**Synaptic vesicle glycoprotein 2B (SV2B), Macaca mulatta [F6VJM4]**

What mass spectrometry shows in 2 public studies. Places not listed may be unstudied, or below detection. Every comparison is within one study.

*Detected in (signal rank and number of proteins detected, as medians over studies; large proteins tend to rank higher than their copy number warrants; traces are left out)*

frontal pole; rank 350 of 6000 (1 study)
supramarginal gyrus; rank 360 of 6200 (1 study)
superior temporal gyrus; rank 400 of 6000 (1 study)
entorhinal cortex; rank 240 of 1300 (1 study)
hippocampus; rank 550 of 5800 (1 study)
primary visual cortex; rank 340 of 1200 (1 study)
dorsolateral prefrontal cortex; rank 340 of 1100 (1 study)
hypothalamus; rank 1200 of 6100 (1 study)
pituitary gland; rank 4900 of 7200 (1 study)